**Lipids in urine from healthy human adults, reversed-phase LC-MS positive mode**

Urine from healthy adults served as the reference group in a study of two kidney diseases that damage the glomerular filter. Lipids were measured by reversed-phase liquid chromatography coupled to a quadrupole time-of-flight mass spectrometer, with positive-mode electrospray. Urine normally carries little lipid, so what is detected comes largely from shed cells, urinary vesicles and small amounts of filtered plasma lipid.

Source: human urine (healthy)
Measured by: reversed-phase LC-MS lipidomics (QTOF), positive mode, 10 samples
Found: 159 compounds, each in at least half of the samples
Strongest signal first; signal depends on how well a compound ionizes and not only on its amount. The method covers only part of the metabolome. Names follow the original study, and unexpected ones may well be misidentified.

Rank	Molecule
1	PC P-36:3 or PC O-36:4
2	SM 34:1;O2
3	PC 34:2
4	PC 34:1
5	SM 40:1;O2
6	SM 42:1;O2
7	PE P-36:4 or PE O-36:5
8	PC 36:2
9	SM 42:2
10	PC 36:4
11	SM 38:1;O2
12	PE 38:4
13	SM 41:1;O2
14	PE P-38:4 or PE O-38:5
15	PC 36:3
16	PC 38:4
17	Cholesterol
18	PC 36:1
19	SM 42:2;O2
20	PC 38:6
21	TG 52:2
22	SM 36:1;O2
23	SM 42:3;O2
24	TG 54:3
25	TG 52:3
26	PC 32:0
27	SM 40:2;O2
28	TG 50:1
29	CAR 10:0
30	TG 52:0
31	PE 34:2
32	SM 32:1;O2
33	GlcCer 42:1;O2
34	SM 34:2;O2
35	PC 38:5
36	SM 39:1;O2
37	TG 48:0
38	TG 50:2
39	SM 36:2;O2
40	TG 54:4
41	TG 52:1
42	TG 48:1
43	PE 38:6
44	GlcCer 42:2
45	CE 18:2
46	TG 50:0
47	SM 38:2;O2
48	PE 36:1
49	SM 33:1;O2
50	PE O-38:6
51	TG 54:2
52	SM 34:0
53	PC 38:3
54	PC P-36:4 or PC O-36:5
55	PC 30:0
56	TG 52:4
57	TG 54:1
58	PC 32:1
59	TG 54:5
60	GlcCer 40:1;O2
61	PE O-36:3
62	TG 46:1
63	TG 46:0
64	PC O-38:5
65	SM 41:2;O2
66	TG 48:2
67	SM 40:0;O2
68	SM 42:0;O2
69	TG 49:1
70	CAR 12:0
71	TG 56:7
72	SM 43:1;O2
73	Cer 40:1;O2
74	TG 49:0
75	DG 36:2
76	PC 33:1
77	PC 34:0
78	TG 58:1
79	PC P-34:0 or PC O-34:1
80	TG 50:3
81	PC 35:2
82	PC 38:2
83	TG 56:1
84	Cer 42:1;O2
85	PC 40:6
86	PC P-40:3 or PC O-40:4
87	PC P-34:2 or PC O-34:3
88	SM 43:2;O2
89	PC P-42:3 or PC O-42:4
90	PC 40:5
91	CE 18:1
92	TG 58:2
93	LacCer 18:1;O2/16:0
94	TG 51:2
95	PC O-32:1
96	DG 34:1
97	PC P-34:1 or PC O-34:2
98	PC P-36:1 or PC O-36:2
99	SM 38:0;O2
100	DG 36:3
101	TG 54:6
102	TG 49:2
103	LPC 18:0
104	LPC 16:0
105	TG 56:2
106	PC P-38:3 or PC O-38:4
107	CE 20:4
108	SM 36:0;O2
109	PC 34:3
110	TG 46:2
111	DG 34:2
112	TG 51:1
113	TG 44:1
114	PC 36:5
115	PC 37:4
116	PC 40:7
117	PC 33:2
118	Cer 42:2;O2
119	PC O-32:0
120	TG 42:1
121	TG 60:2
122	PE 40:7
123	SM 44:2;O2
124	TG 53:1
125	LacCer 18:1;O2/24:1
126	SM 37:1;O2
127	PC 32:2
128	Cer 18:1;O2/23:0
129	TG 56:3
130	TG 53:3
131	PC 35:3
132	PE O-38:5
133	TG 52:5
134	PC 32:3
135	PC 35:1
136	LPC 18:1
137	TG 56:4
138	CAR 18:0
139	SM 32:0;O2
140	PC P-42:4 or PC O-42:5
141	PC 40:4
142	SM 32:2;O2
143	PC P-40:4 or PC O-40:5
144	PC 37:2
145	PC O-44:5 or PC P-44:4
146	CE 22:6
147	LPC 18:2
148	PC O-40:7
149	PC 40:8
150	DG 38:5
151	LPC 14:0
152	PE 38:7
153	CAR 16:0
154	LPC 20:4
155	PC O-36:3
156	SM 39:2;O2
157	CAR 18:1
158	CAR 18:2
159	LPC O-16:0

Choline-containing lipids lead the list: ether-linked and diacyl phosphatidylcholines, such as PC P-36:3 or O-36:4, PC 34:2 and PC 34:1, together with sphingomyelins such as SM 34:1;O2. These are the dominant lipids of cell membranes and lipoproteins, and they ionize strongly in positive mode. Triglycerides, cholesterol and a few acylcarnitines are also detected at lower levels.